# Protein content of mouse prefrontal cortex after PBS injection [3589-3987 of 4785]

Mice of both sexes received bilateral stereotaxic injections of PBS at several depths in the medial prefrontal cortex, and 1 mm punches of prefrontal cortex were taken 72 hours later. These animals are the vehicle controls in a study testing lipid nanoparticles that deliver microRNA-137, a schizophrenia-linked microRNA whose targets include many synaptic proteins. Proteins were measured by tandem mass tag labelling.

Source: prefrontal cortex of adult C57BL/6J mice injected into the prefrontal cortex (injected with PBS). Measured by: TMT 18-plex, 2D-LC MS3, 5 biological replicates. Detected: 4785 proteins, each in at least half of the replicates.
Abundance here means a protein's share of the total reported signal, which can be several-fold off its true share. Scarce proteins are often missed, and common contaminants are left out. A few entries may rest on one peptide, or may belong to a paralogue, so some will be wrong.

3589. Nup153 (Nuclear pore complex protein Nup153) — 12 ppm
3590. Bcl2l1 (Bcl-2-like protein 1) — 12 ppm
3591. Cast (Calpastatin) — 12 ppm
3592. Nav1 (Neuron navigator 1) — 12 ppm
3593. Ubxn4 (UBX domain-containing protein 4) — 12 ppm
3594. Lamp5 (Lysosome-associated membrane glycoprotein 5) — 12 ppm
3595. Prkci (Protein kinase C iota type) — 12 ppm
3596. Usp24 (Ubiquitin carboxyl-terminal hydrolase 24) — 12 ppm
3597. Zzef1 (Zinc finger ZZ-type and EF-hand domain-containing protein 1) — 12 ppm
3598. Sestd1 (SEC14 domain and spectrin repeat-containing protein 1) — 12 ppm
3599. Igtp (Immunity-related GTPase family M protein 3) — 12 ppm
3600. Vps13d (Vacuolar protein sorting 13D) — 12 ppm
3601. Prpf3 (U4/U6 small nuclear ribonucleoprotein Prp3) — 12 ppm
3602. Dis3l2 (DIS3-like exonuclease 2) — 12 ppm
3603. Nap1l5 (Nucleosome assembly protein 1-like 5) — 12 ppm
3604. Rsl1d1 (Ribosomal L1 domain-containing protein 1) — 12 ppm
3605. Ptpn6 (Tyrosine-protein phosphatase non-receptor type 6) — 12 ppm
3606. Ppat (Amidophosphoribosyltransferase) — 12 ppm
3607. Cherp (Calcium homeostasis endoplasmic reticulum protein) — 12 ppm
3608. Ndufab1 (Acyl carrier protein, mitochondrial) — 12 ppm
3609. Tcof1 (Treacle protein) — 12 ppm
3610. Scn8a (Sodium channel protein type 8 subunit alpha) — 12 ppm
3611. Mapk8 (Mitogen-activated protein kinase 8) — 12 ppm
3612. Rab22a (Ras-related protein Rab-22A) — 12 ppm
3613. Dnajc19 (Mitochondrial import inner membrane translocase subunit TIM14) — 12 ppm
3614. Banf1 (Barrier-to-autointegration factor) — 12 ppm
3615. Spock1 (Testican-1) — 12 ppm
3616. Paf1 (RNA polymerase II-associated factor 1 homolog) — 12 ppm
3617. Selenof (Selenoprotein F) — 12 ppm
3618. Pla2g15 (Lysosomal phospholipase A and acyltransferase) — 12 ppm
3619. Dhcr7 (7-dehydrocholesterol reductase) — 12 ppm
3620. Aup1 (Lipid droplet-regulating VLDL assembly factor AUP1) — 12 ppm
3621. Znrd2 (Protein ZNRD2) — 12 ppm
3622. Aifm3 (Apoptosis-inducing factor 3) — 12 ppm
3623. Spata2l (Spermatogenesis-associated protein 2-like protein) — 12 ppm
3624. Fam171b (Protein FAM171B) — 12 ppm
3625. Vmp1 (Vacuole membrane protein 1) — 12 ppm
3626. Shc3 (SHC-transforming protein 3) — 12 ppm
3627. Kcnc2 (Voltage-gated potassium channel KCNC2) — 12 ppm
3628. Prkrip1 (PRKR-interacting protein 1) — 12 ppm
3629. Ubr3 (E3 ubiquitin-protein ligase UBR3) — 12 ppm
3630. Faim2 (Protein lifeguard 2) — 12 ppm
3631. Psmg2 (Proteasome assembly chaperone 2) — 12 ppm
3632. Cpsf1 (Cleavage and polyadenylation specificity factor subunit 1) — 12 ppm
3633. Atxn3 (Ataxin-3) — 12 ppm
3634. C8b (Complement component C8 beta chain) — 12 ppm
3635. Smarce1 (SWI/SNF-related matrix-associated actin-dependent regulator of chromatin subfamily E member 1) — 12 ppm
3636. Bmpr2 (Bone morphogenetic protein receptor type-2) — 12 ppm
3637. Mta3 (Metastasis-associated protein MTA3) — 12 ppm
3638. Supt5h (Transcription elongation factor SPT5) — 12 ppm
3639. Washc1 (WASH complex subunit 1) — 12 ppm
3640. Hcn2 (Potassium/sodium hyperpolarization-activated cyclic nucleotide-gated channel 2) — 12 ppm
3641. F8a1 (40-kDa huntingtin-associated protein) — 12 ppm
3642. Wdr82 (WD repeat-containing protein 82) — 12 ppm
3643. Mrtfb (Myocardin-related transcription factor B) — 12 ppm
3644. Camp (Cathelicidin antimicrobial peptide) — 12 ppm
3645. Frmpd3 (FERM and PDZ domain-containing 3) — 12 ppm
3646. Nxf1 (Nuclear RNA export factor 1) — 12 ppm
3647. Rnf7 (RING-box protein 2) — 12 ppm
3648. Ppp4r4 (Serine/threonine-protein phosphatase 4 regulatory subunit 4) — 12 ppm
3649. Dmxl1 (DmX-like protein 1) — 12 ppm
3650. Snx17 (Sorting nexin-17) — 12 ppm
3651. Nhlrc2 (NHL repeat-containing protein 2) — 12 ppm
3652. Atp2c1 (Calcium-transporting ATPase type 2C member 1) — 12 ppm
3653. Mcam (Cell surface glycoprotein MUC18) — 12 ppm
3654. Tesc (Calcineurin B homologous protein 3) — 12 ppm
3655. Rnf170 (E3 ubiquitin-protein ligase RNF170) — 12 ppm
3656. Dr1 (Protein Dr1) — 12 ppm
3657. Ppp4r2 (Serine/threonine-protein phosphatase 4 regulatory subunit 2) — 12 ppm
3658. Maged1 (Melanoma-associated antigen D1) — 12 ppm
3659. Nhp2 (H/ACA ribonucleoprotein complex subunit 2) — 12 ppm
3660. Pip4p2 (Type 2 phosphatidylinositol 4,5-bisphosphate 4-phosphatase) — 12 ppm
3661. Prph (Peripherin) — 12 ppm
3662. Gmppa (Mannose-1-phosphate guanylyltransferase regulatory subunit alpha) — 12 ppm
3663. Yars2 (Tyrosine--tRNA ligase, mitochondrial) — 12 ppm
3664. Fto (Alpha-ketoglutarate-dependent dioxygenase FTO) — 11 ppm
3665. Map2k3 (Dual specificity mitogen-activated protein kinase kinase 3) — 11 ppm
3666. Tango2 (Transport and Golgi organization 2 homolog) — 11 ppm
3667. Tbk1 (Serine/threonine-protein kinase TBK1) — 11 ppm
3668. Pon1 (Serum paraoxonase/arylesterase 1) — 11 ppm
3669. Sh2d5 (SH2 domain-containing protein 5) — 11 ppm
3670. Sco1 (Protein SCO1 homolog, mitochondrial) — 11 ppm
3671. Elmod1 (ELMO domain-containing protein 1) — 11 ppm
3672. Pptc7 (Protein phosphatase PTC7 homolog) — 11 ppm
3673. Smarcd1 (SWI/SNF-related matrix-associated actin-dependent regulator of chromatin subfamily D member 1) — 11 ppm
3674. Tmem120a (Transmembrane protein 120A) — 11 ppm
3675. Plch1 (1-phosphatidylinositol 4,5-bisphosphate phosphodiesterase eta-1) — 11 ppm
3676. Mrpl47 (Large ribosomal subunit protein uL29m) — 11 ppm
3677. Pikfyve (1-phosphatidylinositol 3-phosphate 5-kinase) — 11 ppm
3678. Apcs (Serum amyloid P-component) — 11 ppm
3679. Actl6b (Actin-like protein 6B) — 11 ppm
3680. Elp2 (Elongator complex protein 2) — 11 ppm
3681. Cybb (NADPH oxidase 2) — 11 ppm
3682. Serpinb9 (Leukocyte elastase inhibitor) — 11 ppm
3683. Mt2 (Metallothionein-2) — 11 ppm
3684. Q9D9H8 (Mitochondrial protein C2orf69 homolog) — 11 ppm
3685. Tmed2 (Transmembrane emp24 domain-containing protein 2) — 11 ppm
3686. Ppp1r37 (Protein phosphatase 1 regulatory subunit 37) — 11 ppm
3687. Tns1 (Tensin-1) — 11 ppm
3688. Dsp (Desmoplakin) — 11 ppm
3689. Lama1 (Laminin subunit alpha-1) — 11 ppm
3690. Pak4 (Serine/threonine-protein kinase PAK 4) — 11 ppm
3691. Robo2 (Roundabout homolog 2) — 11 ppm
3692. Dnajb5 (DnaJ homolog subfamily B member 5) — 11 ppm
3693. Armh3 (Armadillo-like helical domain-containing protein 3) — 11 ppm
3694. St8sia3 (Alpha-N-acetylneuraminate alpha-2,8-sialyltransferase ST8SIA3) — 11 ppm
3695. Map6d1 (MAP6 domain-containing protein 1) — 11 ppm
3696. Hectd3 (E3 ubiquitin-protein ligase HECTD3) — 11 ppm
3697. Trip12 (E3 ubiquitin-protein ligase TRIP12) — 11 ppm
3698. Dgkq (Diacylglycerol kinase theta) — 11 ppm
3699. Sra1 (Steroid receptor RNA activator 1) — 11 ppm
3700. Ppfia1 (Ppfia1 protein) — 11 ppm
3701. Ahnak2 (AHNAK nucleoprotein 2) — 11 ppm
3702. R3hdm2 (R3H domain-containing protein 2) — 11 ppm
3703. Ttbk1 (Tau-tubulin kinase 1) — 11 ppm
3704. Pik3r3 (Phosphatidylinositol 3-kinase regulatory subunit gamma) — 11 ppm
3705. Stau2 (Double-stranded RNA-binding protein Staufen homolog 2) — 11 ppm
3706. Aktip (AKT-interacting protein) — 11 ppm
3707. Sntb2 (Beta-2-syntrophin) — 11 ppm
3708. Bax (Apoptosis regulator BAX) — 11 ppm
3709. Lsm8 (U6 snRNA-associated Sm-like protein LSm8) — 11 ppm
3710. Fgf1 (Fibroblast growth factor 1) — 11 ppm
3711. Bin2 (Bridging integrator 2) — 11 ppm
3712. Mup10 (Major urinary protein 10) — 11 ppm
3713. Kcna6 (Potassium voltage-gated channel subfamily A member 6) — 11 ppm
3714. Grin2d (Glutamate receptor ionotropic, NMDA 2D) — 11 ppm
3715. Rigi (Antiviral innate immune response receptor RIG-I) — 11 ppm
3716. Arfrp1 (ADP-ribosylation factor-related protein 1) — 11 ppm
3717. Fkbp15 (FK506-binding protein 15) — 11 ppm
3718. Casp3 (Caspase-3) — 11 ppm
3719. Mars2 (Methionine--tRNA ligase, mitochondrial) — 11 ppm
3720. Gbe1 (1,4-alpha-glucan-branching enzyme) — 11 ppm
3721. Lrrtm1 (Leucine-rich repeat transmembrane neuronal protein 1) — 11 ppm
3722. Manba (Beta-mannosidase) — 11 ppm
3723. Znf326 (DBIRD complex subunit ZNF326) — 11 ppm
3724. Esyt2 (Extended synaptotagmin-2) — 11 ppm
3725. Tab1 (TGF-beta-activated kinase 1 and MAP3K7-binding protein 1) — 11 ppm
3726. Flad1 (FAD synthase) — 11 ppm
3727. Nudt9 (ADP-ribose pyrophosphatase, mitochondrial) — 11 ppm
3728. Rictor (Rapamycin-insensitive companion of mTOR) — 11 ppm
3729. Lemd3 (Inner nuclear membrane protein Man1) — 11 ppm
3730. Cd34 (Hematopoietic progenitor cell antigen CD34) — 11 ppm
3731. Anln (Anillin) — 11 ppm
3732. Mrpl23 (Large ribosomal subunit protein uL23m) — 11 ppm
3733. Pcyt1a (Choline-phosphate cytidylyltransferase A) — 11 ppm
3734. Dcxr (L-xylulose reductase) — 11 ppm
3735. Mri1 (Methylthioribose-1-phosphate isomerase) — 11 ppm
3736. Sec11c (Signal peptidase complex catalytic subunit SEC11C) — 11 ppm
3737. Tmem263 (Transmembrane protein 263) — 11 ppm
3738. Ubr2 (E3 ubiquitin-protein ligase UBR2) — 11 ppm
3739. Kifc2 (Kinesin-like protein KIFC2) — 11 ppm
3740. Coq5 (2-methoxy-6-polyprenyl-1,4-benzoquinol methylase, mitochondrial) — 11 ppm
3741. Smg1 (Serine/threonine-protein kinase SMG1) — 11 ppm
3742. Fam163b (Protein FAM163B) — 11 ppm
3743. Gatd1 (Glutamine amidotransferase-like class 1 domain-containing protein 1) — 11 ppm
3744. Far1 (Fatty acyl-CoA reductase 1) — 11 ppm
3745. Plppr2 (Phospholipid phosphatase-related protein type 2) — 11 ppm
3746. Zc3h7b (Zinc finger CCCH type-containing 7B) — 11 ppm
3747. Tpp1 (Tripeptidyl-peptidase 1) — 11 ppm
3748. Ache (Acetylcholinesterase) — 11 ppm
3749. Txlna (Alpha-taxilin) — 11 ppm
3750. Map4k4 (Mitogen-activated protein kinase kinase kinase kinase 4) — 11 ppm
3751. Hacd2 (Very-long-chain (3R)-3-hydroxyacyl-CoA dehydratase 2) — 11 ppm
3752. Nudt5 (ADP-sugar pyrophosphatase) — 11 ppm
3753. Vti1b (Vesicle transport through interaction with t-SNAREs homolog 1B) — 11 ppm
3754. Cpsf3 (Cleavage and polyadenylation specificity factor subunit 3) — 11 ppm
3755. Lpcat1 (Lysophosphatidylcholine acyltransferase 1) — 11 ppm
3756. Bsdc1 (BSD domain-containing protein 1) — 11 ppm
3757. Bnip1 (Vesicle transport protein SEC20) — 11 ppm
3758. Usp8 (Ubiquitin carboxyl-terminal hydrolase 8) — 11 ppm
3759. Rimoc1 (RAB7A-interacting MON1-CCZ1 complex subunit 1) — 10 ppm
3760. Tecpr2 (Tectonin beta-propeller repeat-containing 2) — 10 ppm
3761. Hmgb4 (High mobility group protein B4) — 10 ppm
3762. Cox15 (Heme A synthase COX15) — 10 ppm
3763. Tsc2 (Tuberin) — 10 ppm
3764. Lman2l (VIP36-like protein) — 10 ppm
3765. Snw1 (SNW domain-containing protein 1) — 10 ppm
3766. Gsdme (Gasdermin-E) — 10 ppm
3767. Nsun2 (RNA cytosine C(5)-methyltransferase NSUN2) — 10 ppm
3768. Scfd2 (Sec1 family domain-containing protein 2) — 10 ppm
3769. Dnmt1 (DNA (cytosine-5)-methyltransferase 1) — 10 ppm
3770. Tmem132a (Transmembrane protein 132A) — 10 ppm
3771. Nop2 (28S rRNA (cytosine-C(5))-methyltransferase) — 10 ppm
3772. Apip (Methylthioribulose-1-phosphate dehydratase) — 10 ppm
3773. Dars2 (Aspartate--tRNA ligase, mitochondrial) — 10 ppm
3774. Polr2a (DNA-directed RNA polymerase II subunit RPB1) — 10 ppm
3775. Enpep (Glutamyl aminopeptidase) — 10 ppm
3776. Tph2 (Tryptophan 5-hydroxylase 2) — 10 ppm
3777. Ap1s2 (AP-1 complex subunit sigma-2) — 10 ppm
3778. Isca2 (Iron-sulfur cluster assembly 2 homolog, mitochondrial) — 10 ppm
3779. Zc3hc1 (Zinc finger C3HC-type protein 1) — 10 ppm
3780. Mrps9 (Small ribosomal subunit protein uS9m) — 10 ppm
3781. Ccdc92 (Coiled-coil domain-containing protein 92) — 10 ppm
3782. Sparc (SPARC) — 10 ppm
3783. Acads (Short-chain specific acyl-CoA dehydrogenase, mitochondrial) — 10 ppm
3784. Gspt2 (Eukaryotic peptide chain release factor GTP-binding subunit ERF3B) — 10 ppm
3785. Coq9 (Ubiquinone biosynthesis protein COQ9, mitochondrial) — 10 ppm
3786. Ythdc2 (3'-5' RNA helicase YTHDC2) — 10 ppm
3787. Ctsg (Cathepsin G) — 10 ppm
3788. Uprt (Uracil phosphoribosyltransferase homolog) — 10 ppm
3789. Tmed5 (Transmembrane emp24 domain-containing protein 5) — 10 ppm
3790. Mt-Cyb (Cytochrome b) — 10 ppm
3791. Sephs1 (Selenide, water dikinase 1) — 10 ppm
3792. Vrk1 (Serine/threonine-protein kinase VRK1) — 10 ppm
3793. Tamm41 (Phosphatidate cytidylyltransferase, mitochondrial) — 10 ppm
3794. Ctcf (Transcriptional repressor CTCF) — 10 ppm
3795. Dmd (Dystrophin) — 10 ppm
3796. Sv2c (Synaptic vesicle glycoprotein 2C) — 10 ppm
3797. Cpsf2 (Cleavage and polyadenylation specificity factor subunit 2) — 10 ppm
3798. Ppp3cc (Serine/threonine-protein phosphatase 2B catalytic subunit gamma isoform) — 10 ppm
3799. Mtnd1 (NADH-ubiquinone oxidoreductase chain 1) — 10 ppm
3800. Psmb8 (Proteasome subunit beta type-8) — 10 ppm
3801. Tspan2 (Tetraspanin-2) — 10 ppm
3802. Cpped1 (Serine/threonine-protein phosphatase CPPED1) — 10 ppm
3803. Dnajb14 (DnaJ homolog subfamily B member 14) — 10 ppm
3804. Tapt1 (Transmembrane anterior posterior transformation protein 1) — 10 ppm
3805. Slc38a1 (Sodium-coupled neutral amino acid symporter 1) — 10 ppm
3806. RO60 (RNA-binding protein Ro60) — 10 ppm
3807. Mms19 (MMS19 nucleotide excision repair protein homolog) — 10 ppm
3808. Tle1 (Transducin-like enhancer protein 1) — 10 ppm
3809. Abcb1b (ATP-dependent translocase ABCB1) — 10 ppm
3810. Slc7a11 (Cystine/glutamate transporter) — 9.9 ppm
3811. Irf2bpl (Probable E3 ubiquitin-protein ligase IRF2BPL) — 9.9 ppm
3812. Efr3a (Protein EFR3 homolog A) — 9.9 ppm
3813. Tdrkh (Tudor and KH domain-containing protein) — 9.9 ppm
3814. Glmn (Glomulin) — 9.9 ppm
3815. Ankfy1 (Rabankyrin-5) — 9.9 ppm
3816. Ankle2 (Ankyrin repeat and LEM domain-containing protein 2) — 9.9 ppm
3817. Pik3r1 (Phosphatidylinositol 3-kinase regulatory subunit alpha) — 9.9 ppm
3818. Poglut1 (Protein O-glucosyltransferase 1) — 9.9 ppm
3819. Stat5a (Signal transducer and activator of transcription 5A) — 9.9 ppm
3820. Pcdhga12 (Protocadherin gamma A12) — 9.9 ppm
3821. Cfap20 (Cilia- and flagella-associated protein 20) — 9.9 ppm
3822. Ark2n (Protein ARK2N) — 9.8 ppm
3823. Jpt1 (Jupiter microtubule associated homolog 1) — 9.8 ppm
3824. Rprd1b (Regulation of nuclear pre-mRNA domain-containing protein 1B) — 9.8 ppm
3825. Mob1b (MOB kinase activator 1B) — 9.8 ppm
3826. Slc6a6 (Sodium- and chloride-dependent taurine transporter) — 9.8 ppm
3827. Pfdn5 (Prefoldin subunit 5) — 9.8 ppm
3828. Pik3cb (Phosphatidylinositol 4,5-bisphosphate 3-kinase catalytic subunit beta isoform) — 9.8 ppm
3829. Zdhhc5 (Palmitoyltransferase ZDHHC5) — 9.7 ppm
3830. Fhip1b (FHF complex subunit HOOK-interacting protein 1B) — 9.7 ppm
3831. Vav1 (Proto-oncogene vav) — 9.7 ppm
3832. Rab3ip (Rab-3A-interacting protein) — 9.7 ppm
3833. As3mt (Arsenite methyltransferase) — 9.7 ppm
3834. Timm29 (Mitochondrial import inner membrane translocase subunit Tim29) — 9.7 ppm
3835. Pak1ip1 (p21-activated protein kinase-interacting protein 1) — 9.7 ppm
3836. Lrrfip2 (Leucine-rich repeat flightless-interacting protein 2) — 9.7 ppm
3837. Clec2l (C-type lectin domain family 2 member L) — 9.7 ppm
3838. Clvs1 (Clavesin-1) — 9.6 ppm
3839. Lrrc8c (Volume-regulated anion channel subunit LRRC8C) — 9.6 ppm
3840. Itgb8 (Integrin beta-8) — 9.6 ppm
3841. Golga5 (Golgin subfamily A member 5) — 9.6 ppm
3842. Trappc14 (Trafficking protein particle complex subunit 14) — 9.6 ppm
3843. Pip4p1 (Type 1 phosphatidylinositol 4,5-bisphosphate 4-phosphatase) — 9.6 ppm
3844. Nup85 (Nuclear pore complex protein Nup85) — 9.6 ppm
3845. Fdft1 (Squalene synthase) — 9.6 ppm
3846. Qrich1 (Transcriptional regulator QRICH1) — 9.6 ppm
3847. Spg21 (Maspardin) — 9.6 ppm
3848. Mrpl16 (Large ribosomal subunit protein uL16m) — 9.6 ppm
3849. Pelp1 (Proline-, glutamic acid- and leucine-rich protein 1) — 9.6 ppm
3850. Mrps11 (Small ribosomal subunit protein uS11m) — 9.6 ppm
3851. Magi3 (Membrane-associated guanylate kinase, WW and PDZ domain-containing protein 3) — 9.6 ppm
3852. Uqcc1 (Ubiquinol-cytochrome c reductase complex assembly factor 1) — 9.6 ppm
3853. Efnb1 (Ephrin-B1) — 9.5 ppm
3854. Psmf1 (Proteasome inhibitor PI31 subunit) — 9.5 ppm
3855. Slc13a5 (Na(+)/citrate cotransporter) — 9.5 ppm
3856. Nemf (Ribosome quality control complex subunit NEMF) — 9.5 ppm
3857. Pex5 (Peroxisomal targeting signal 1 receptor) — 9.5 ppm
3858. Zbtb8os (Protein archease) — 9.5 ppm
3859. Snx7 (Sorting nexin-7) — 9.5 ppm
3860. Lrrtm2 (Leucine-rich repeat transmembrane neuronal protein 2) — 9.5 ppm
3861. Nadk (NAD kinase) — 9.4 ppm
3862. Cd14 (Monocyte differentiation antigen CD14) — 9.4 ppm
3863. Cacna1c (Voltage-dependent L-type calcium channel subunit alpha-1C) — 9.4 ppm
3864. Cpt1c (Palmitoyl thioesterase CPT1C) — 9.4 ppm
3865. Pomgnt2 (Protein O-linked-mannose beta-1,4-N-acetylglucosaminyltransferase 2) — 9.4 ppm
3866. Nlgn1 (Neuroligin-1) — 9.4 ppm
3867. Ddc (Aromatic-L-amino-acid decarboxylase) — 9.4 ppm
3868. Arhgap25 (Rho GTPase-activating protein 25) — 9.4 ppm
3869. Thumpd3 (tRNA (guanine(6)-N(2))-methyltransferase THUMP3) — 9.4 ppm
3870. Ddx39a (ATP-dependent RNA helicase DDX39A) — 9.4 ppm
3871. Kit (Mast/stem cell growth factor receptor Kit) — 9.3 ppm
3872. Lsm14b (Protein LSM14 homolog B) — 9.3 ppm
3873. Smpd2 (Sphingomyelin phosphodiesterase 2) — 9.3 ppm
3874. Gtpbp4 (GTP-binding protein 4) — 9.3 ppm
3875. Trappc1 (Trafficking protein particle complex subunit 1) — 9.3 ppm
3876. Grk6 (G protein-coupled receptor kinase 6) — 9.3 ppm
3877. Ube2e1 (Ubiquitin-conjugating enzyme E2 E1) — 9.3 ppm
3878. Smpdl3a (Cyclic GMP-AMP phosphodiesterase SMPDL3A) — 9.3 ppm
3879. Mrpl13 (Large ribosomal subunit protein uL13m) — 9.3 ppm
3880. Wdhd1 (WD repeat and HMG-box DNA-binding protein 1) — 9.3 ppm
3881. Bcap29 (B-cell receptor-associated protein 29) — 9.2 ppm
3882. Iqcb1 (IQ calmodulin-binding motif-containing protein 1) — 9.2 ppm
3883. Tex2 (Testis-expressed protein 2) — 9.2 ppm
3884. Fdxr (NADPH:adrenodoxin oxidoreductase, mitochondrial) — 9.2 ppm
3885. Prp4k (Serine/threonine-protein kinase PRP4 homolog) — 9.1 ppm
3886. Suox (Sulfite oxidase, mitochondrial) — 9.1 ppm
3887. Sema4d (Semaphorin-4D) — 9.1 ppm
3888. Chd8 (Chromodomain-helicase-DNA-binding protein 8) — 9.1 ppm
3889. Gstm4 (Glutathione S-transferase Mu 4) — 9.1 ppm
3890. Fam91a1 (Protein FAM91A1) — 9.1 ppm
3891. Prickle2 (Prickle-like protein 2) — 9.1 ppm
3892. Vps37b (Vacuolar protein sorting-associated protein 37B) — 9.1 ppm
3893. Ids (Iduronate 2-sulfatase) — 9.1 ppm
3894. Mcat (Malonyl-CoA-acyl carrier protein transacylase, mitochondrial) — 9.1 ppm
3895. Adcy5 (Adenylate cyclase type 5) — 9 ppm
3896. Hdac3 (Histone deacetylase 3) — 9 ppm
3897. Pacs2 (Phosphofurin acidic cluster sorting protein 2) — 9 ppm
3898. Cdc73 (Parafibromin) — 9 ppm
3899. Prkdc (DNA-dependent protein kinase catalytic subunit) — 9 ppm
3900. Eif2b1 (Translation initiation factor eIF2B subunit alpha) — 9 ppm
3901. Gamt (Guanidinoacetate N-methyltransferase) — 9 ppm
3902. Gabrb1 (Gamma-aminobutyric acid receptor subunit beta-1) — 9 ppm
3903. Chmp6 (Charged multivesicular body protein 6) — 9 ppm
3904. Minpp1 (Multiple inositol polyphosphate phosphatase 1) — 9 ppm
3905. Exosc5 (Exosome complex component RRP46) — 8.9 ppm
3906. Rdh11 (Retinol dehydrogenase 11) — 8.9 ppm
3907. Fryl (FRY-like transcription coactivator) — 8.9 ppm
3908. QNG1 (Queuosine 5'-phosphate N-glycosylase/hydrolase) — 8.9 ppm
3909. Flywch1 (FLYWCH-type zinc finger-containing protein 1) — 8.8 ppm
3910. Ighg1 (Ig gamma-1 chain C region, membrane-bound form) — 8.8 ppm
3911. Uckl1 (Uridine-cytidine kinase-like 1) — 8.8 ppm
3912. Gcc2 (GRIP and coiled-coil domain-containing protein 2) — 8.8 ppm
3913. Samd8 (Sphingomyelin synthase-related protein 1) — 8.8 ppm
3914. Grk3 (G protein-coupled receptor kinase 3) — 8.8 ppm
3915. Rnf40 (E3 ubiquitin-protein ligase BRE1B) — 8.8 ppm
3916. Csad (Cysteine sulfinic acid decarboxylase) — 8.7 ppm
3917. Tbc1d5 (TBC1 domain family member 5) — 8.7 ppm
3918. Cstf1 (Cleavage stimulation factor subunit 1) — 8.7 ppm
3919. Cdk17 (Cyclin-dependent kinase 17) — 8.6 ppm
3920. Rasa2 (Ras GTPase-activating protein 2) — 8.6 ppm
3921. Zmynd8 (Zinc finger, MYND-type-containing 8) — 8.6 ppm
3922. Unc5a (Netrin receptor UNC5A) — 8.6 ppm
3923. Elp6 (Elongator complex protein 6) — 8.6 ppm
3924. Amer2 (APC membrane recruitment protein 2) — 8.6 ppm
3925. Vps25 (Vacuolar protein-sorting-associated protein 25) — 8.5 ppm
3926. Apc (Adenomatous polyposis coli protein) — 8.5 ppm
3927. Rwdd1 (RWD domain-containing protein 1) — 8.5 ppm
3928. Scamp3 (Secretory carrier-associated membrane protein 3) — 8.5 ppm
3929. Rbfox2 (RNA binding protein fox-1 homolog 2) — 8.5 ppm
3930. Baz1b (Tyrosine-protein kinase BAZ1B) — 8.5 ppm
3931. Pde10a (cAMP and cAMP-inhibited cGMP 3',5'-cyclic phosphodiesterase 10A) — 8.5 ppm
3932. Gprasp1 (G-protein coupled receptor-associated sorting protein 1) — 8.5 ppm
3933. Zfyve1 (Zinc finger FYVE domain-containing protein 1) — 8.5 ppm
3934. Plekha5 (Pleckstrin homology domain-containing, family A member 5) — 8.4 ppm
3935. Plin3 (Perilipin-3) — 8.4 ppm
3936. Tmem132b (Transmembrane protein 132B) — 8.4 ppm
3937. Lum (Lumican) — 8.4 ppm
3938. Lama5 (Laminin subunit alpha-5) — 8.4 ppm
3939. Anxa4 (Annexin A4) — 8.4 ppm
3940. Aqr (RNA helicase aquarius) — 8.4 ppm
3941. Slc23a2 (Solute carrier family 23 member 2) — 8.4 ppm
3942. Cavin1 (Caveolae-associated protein 1) — 8.4 ppm
3943. Stac (SH3 and cysteine-rich domain-containing protein) — 8.4 ppm
3944. Gfra2 (GDNF family receptor alpha-2) — 8.4 ppm
3945. Tsc1 (Hamartin) — 8.3 ppm
3946. Pmm2 (Phosphomannomutase 2) — 8.3 ppm
3947. Dtx3 (Probable E3 ubiquitin-protein ligase DTX3) — 8.3 ppm
3948. Ciao1 (Probable cytosolic iron-sulfur protein assembly protein CIAO1) — 8.3 ppm
3949. Clcn6 (H(+)/Cl(-) exchange transporter 6) — 8.3 ppm
3950. Ubxn1 (UBX domain-containing protein 1) — 8.3 ppm
3951. Pcdh7 (Protocadherin 7) — 8.3 ppm
3952. Map7 (Ensconsin) — 8.3 ppm
3953. Ybx3 (Y-box-binding protein 3) — 8.3 ppm
3954. Fam20b (Glycosaminoglycan xylosylkinase) — 8.3 ppm
3955. Slc16a7 (Monocarboxylate transporter 2) — 8.3 ppm
3956. Ago1 (Protein argonaute-1) — 8.3 ppm
3957. Taok3 (Serine/threonine-protein kinase TAO3) — 8.3 ppm
3958. Rdh13 (Retinol dehydrogenase 13) — 8.2 ppm
3959. Pafah1b3 (Platelet-activating factor acetylhydrolase IB subunit alpha1) — 8.2 ppm
3960. Pde6d (Retinal rod rhodopsin-sensitive cGMP 3',5'-cyclic phosphodiesterase subunit delta) — 8.2 ppm
3961. Homer3 (Homer protein homolog 3) — 8.2 ppm
3962. Rbbp5 (Retinoblastoma-binding protein 5) — 8.2 ppm
3963. Letmd1 (LETM1 domain-containing protein 1) — 8.2 ppm
3964. Hspa14 (Heat shock 70 kDa protein 14) — 8.2 ppm
3965. Bckdhb (2-oxoisovalerate dehydrogenase subunit beta, mitochondrial) — 8.2 ppm
3966. Rufy1 (RUN and FYVE domain-containing protein 1) — 8.1 ppm
3967. Wdr45b (WD repeat domain phosphoinositide-interacting protein 3) — 8.1 ppm
3968. Ccdc127 (Coiled-coil domain-containing protein 127) — 8.1 ppm
3969. Glipr2 (Golgi-associated plant pathogenesis-related protein 1) — 8.1 ppm
3970. Mrpl41 (Large ribosomal subunit protein mL41) — 8.1 ppm
3971. Myl6b (Myosin light chain 6B) — 8.1 ppm
3972. Mtrex (Exosome RNA helicase MTR4) — 8.1 ppm
3973. Gpcpd1 (Glycerophosphocholine phosphodiesterase GPCPD1) — 8.1 ppm
3974. Tmem230 (Transmembrane protein 230) — 8.1 ppm
3975. Snx15 (Sorting nexin-15) — 8.1 ppm
3976. Kcnc3 (Voltage-gated potassium channel KCNC3) — 8 ppm
3977. Mrpl40 (Large ribosomal subunit protein mL40) — 8 ppm
3978. Wrnip1 (ATPase WRNIP1) — 8 ppm
3979. Ppp1r16b (Protein phosphatase 1 regulatory inhibitor subunit 16B) — 8 ppm
3980. Mvp (Major vault protein) — 8 ppm
3981. Saa1 (Serum amyloid A-1 protein) — 8 ppm
3982. Angel2 (Protein angel homolog 2) — 8 ppm
3983. Akap8l (A-kinase anchor protein 8-like) — 8 ppm
3984. Clcc1 (Chloride channel CLIC-like protein 1) — 8 ppm
3985. Gne (Bifunctional UDP-N-acetylglucosamine 2-epimerase/N-acetylmannosamine kinase) — 8 ppm
3986. Mmaa (Methylmalonic aciduria type A homolog, mitochondrial) — 7.9 ppm
3987. Opalin (Opalin) — 7.9 ppm